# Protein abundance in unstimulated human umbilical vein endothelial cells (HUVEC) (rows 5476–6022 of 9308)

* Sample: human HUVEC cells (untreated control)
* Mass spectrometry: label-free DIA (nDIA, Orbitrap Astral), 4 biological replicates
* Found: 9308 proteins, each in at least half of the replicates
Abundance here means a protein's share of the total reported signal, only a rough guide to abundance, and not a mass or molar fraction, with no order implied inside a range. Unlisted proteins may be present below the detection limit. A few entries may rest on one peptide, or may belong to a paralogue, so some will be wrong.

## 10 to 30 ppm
* AAR2
* ABCB1
* ABCB8
* ABHD6
* ADCY6
* AGAP1
* AGMAT
* AKAP1
* AKAP10
* AKAP11
* AKT2
* ALG13
* ALPK3
* ALS2
* AMPH
* ANAPC5
* ANKRD13A
* ANLN
* AP5Z1
* APOBEC3C
* ARHGAP10
* ARHGAP12
* ARHGEF15
* ARLN
* ASB9
* ATAT1
* ATG13
* ATN1
* ATP11A
* ATP11B
* ATP5MC2
* ATP9A
* ATRN
* BAG1
* BAG4
* BBX
* BLOC1S4
* BOLA1
* BORCS6
* BRAT1
* BRD7
* BRD9
* BSDC1
* C19orf47
* C1GALT1
* C1GALT1C1
* C1orf50
* C1QTNF5
* C3orf38
* CAAP1
* CACUL1
* CADPS2
* CALCOCO1
* CALCOCO2
* CAMKK2
* CAPN15
* CAPN7
* CARNMT1
* CASC3
* CASP1
* CASP10
* CCDC117
* CCDC12
* CCDC127
* CCDC137
* CCDC85C
* CCDC90B
* CCDC92
* CCDC97
* CCPG1
* CD320
* CD93
* CDK6
* CDR2
* CEL
* CENPB
* CENPQ
* CEP170B
* CEP192
* CETN1
* CFAP36
* CHCHD6
* CHEK1
* CHML
* CIAO3
* CIC
* CKLF
* CLASRP
* CLDN5
* CLK2
* CLN5
* CMTM4
* CNTNAP3
* COMMD6
* COQ8B
* COX11
* COX19
* CRADD
* CRELD1
* CRTC1
* CSNK1G3
* CTDSP1
* CUEDC2
* CXADR
* CYB561D2
* CYB5R2
* D2HGDH
* DAB2IP
* DAXX
* DCAF1
* DCAF6
* DCLK3
* DDHD2
* DDR2
* DENND2C
* DENND4A
* DERL2
* DGAT1
* DHDDS
* DHRS11
* DHX35
* DICER1
* DIPK2A
* DLC1
* DNAH12
* DNAH5
* DNAJB2
* DNAJB9
* DNAJC5
* DNLZ
* DPYD
* DUS1L
* DYRK1B
* E2F4
* EBAG9
* EEF1AKMT2
* EFEMP2
* EFNA1
* EHHADH
* EHMT2
* EIF1AD
* EIF1AX
* ELP4
* ELP6
* EMC6
* EML6
* EMSY
* EP400
* EPM2AIP1
* ERBB2
* ERCC1
* ERCC6L
* ERF
* ERO1B
* ESM1
* ESS2
* ETNK1
* ETV6
* EVI5
* EZH2
* F10
* F8A1
* FABP4
* FAM234A
* FBRSL1
* FBXO21
* FBXO30
* FIG4
* FKRP
* FOXC2
* FRMD4B
* FUCA2
* FUT11
* FYN
* GABPB2
* GAMT
* GAN
* GATA6
* GATB
* GCFC2
* GEMIN8
* GFER
* GFM2
* GID8
* GINS2
* GIPC2
* GNB1L
* GNPTG
* GON4L
* GPN3
* GPS2
* GPSM1
* GRAMD1A
* GRK6
* GTPBP6
* GULP1
* HDAC3
* HDAC8
* HEATR5A
* HEATR6
* HELB
* HINT3
* HLCS
* HMGN2
* HOMER1
* HPS5
* HRAS
* HRG
* HSCB
* HSD17B8
* HYCC1
* ICMT
* IFRD2
* IGF1R
* INPP4A
* INPP5K
* INSR
* IPO13
* IQGAP3
* IQSEC1
* ISCA1
* ITPKC
* ITPR1
* KANK1
* KAT7
* KBTBD2
* KCMF1
* KCTD1
* KCTD5
* KDM3A
* KDR
* KHDC4
* KIAA1217
* KIAA1671
* KIF15
* KIF7
* KIFAP3
* KIN
* KLHDC4
* KLHL11
* KLHL42
* KMT2B
* KMT2D
* LAGE3
* LATS1
* LENG8
* LETMD1
* LHFPL2
* LHPP
* LIMK2
* LOX
* LPIN1
* LRCH1
* LRRC8D
* MADD
* MAFF
* MAN1A1
* MAN1A2
* MAN2B2
* MANBA
* MAP3K2
* MAP3K3
* MAP3K5
* MAP4K3
* MAP7D3
* MAPK12
* MAPK7
* MARK1
* MAST2
* MAST4
* MBD3
* MED10
* MED14
* MED18
* MED19
* MED4
* MED6
* MET
* METTL15
* METTL15P1
* MEX3D
* MGAT4B
* MGME1
* MGRN1
* MICA
* MICU2
* MIDEAS
* MLF2
* MLIP
* MLLT1
* MLST8
* MOB3A
* MPHOSPH6
* MPP1
* MPV17
* MRM1
* MRPL30
* MRPL51
* MRPS18C
* MRPS26
* MSRA
* MTFP1
* MTFR1L
* MTHFS
* MTMR12
* MYLK
* NAA30
* NAA38
* NBR1
* NCOR1
* NCS1
* NDUFAF5
* NECTIN1
* NFATC4
* NFKBIA
* NFKBIB
* NHSL1
* NLRP1
* NPAS2
* NRBP2
* NRDE2
* NRP2
* NSMCE1
* NSRP1
* NSUN4
* NUP42
* OFD1
* OPHN1
* OSBPL2
* OTUD7B
* OXSM
* P4HA3
* PAIP2
* PAM
* PARP9
* PBX2
* PCDHB8
* PCDHGA3
* PDCD2L
* PDE3B
* PDK1
* PDLIM3
* PEDS1
* PEX13
* PEX16
* PHC2
* PHF8
* PHYKPL
* PI4KB
* PIGG
* PIK3CA
* PISD
* PLCB1
* PLD2
* PLEKHA2
* PLEKHA5
* PLEKHH1
* PLSCR4
* PLTP
* PNISR
* PNMA1
* PNPLA2
* POLR3K
* POLRMT
* PPDPF
* PPP1R12B
* PPP1R2
* PRAG1
* PRCC
* PREX1
* PRPF18
* PRUNE1
* PSTPIP2
* PTEN
* PTPRJ
* PTTG1IP
* PUS7L
* PYGO2
* QRSL1
* RAB11FIP1
* RAB24
* RAB31
* RACGAP1
* RAI1
* RBPMS2
* RCC1L
* RCCD1
* RCE1
* REL
* RFK
* RGS3
* RHBDF2
* RING1
* RIPK2
* RIT1
* RNASEH2B
* RNF170
* RNF220
* RNGTT
* RPP14
* RPS6KA1
* RRAGC
* RREB1
* RTN2
* RUFY3
* S100A2
* SAC3D1
* SAMD1
* SAMD4A
* SCARF2
* SCO2
* SEC22A
* SEMA4B
* SEMA4C
* SEMA6B
* SEPTIN5
* SERINC1
* SETD2
* SETX
* SGF29
* SH3RF1
* SHANK3
* SHFL
* SHROOM3
* SHROOM4
* SIRT5
* SLC15A4
* SLC25A23
* SLC25A32
* SLC25A52
* SLC2A10
* SLC35A2
* SLC37A4
* SLC43A1
* SLC4A5
* SLC9A6
* SMAD4
* SMAP2
* SMARCD3
* SMC5
* SMC6
* SMCR8
* SMG6
* SMURF2
* SNRK
* SORL1
* SPG11
* SPG7
* SPIRE1
* SRCAP
* SREBF1
* SRPX
* SSNA1
* ST3GAL1
* ST6GAL1
* STON1
* STX3
* SYS1
* TAB2
* TAF2
* TAF5
* TAF7
* TAMALIN
* TANGO6
* TBC1D8B
* TCAF2
* TCF20
* TIMM10B
* TIMM21
* TIMMDC1
* TIMP2
* TLE5
* TMCC3
* TMEM104
* TMEM120A
* TMEM135
* TMEM181
* TMEM50B
* TMEM87B
* TMUB1
* TNFAIP2
* TNFRSF10C
* TNRC6B
* TOMM40L
* TRAPPC10
* TRAPPC2/TRAPPC2B
* TRAPPC9
* TRIM11
* TRIM24
* TRIM26
* TRIM27
* TRIM59
* TRMT11
* TRMU
* TSC22D3
* TSPAN13
* TSPAN15
* TSPAN4
* TSPYL1
* TTC13
* TTC21B
* TTC5
* TTC7B
* TTN
* TTYH3
* TUT4
* TYW1
* UBE2E3
* UBE2J2
* UBIAD1
* UBTD2
* UEVLD
* UNC13B
* UNK
* URM1
* USF3
* USP13
* USP32
* USP34
* UTS2
* VMA12
* VMA22
* VPS72
* VRK3
* WASF1
* WDR35
* WDR81
* WWC3
* WWP2
* XIAP
* YJU2
* ZBTB10
* ZDHHC6
* ZER1
* ZFC3H1
* ZFP36L1
* ZFP36L2
* ZFYVE1
* ZFYVE26
* ZFYVE9
* ZMYM3
* ZNF280C
* ZNF318
* ZNF579
* ZNF687
* ZNF813
* ZSWIM8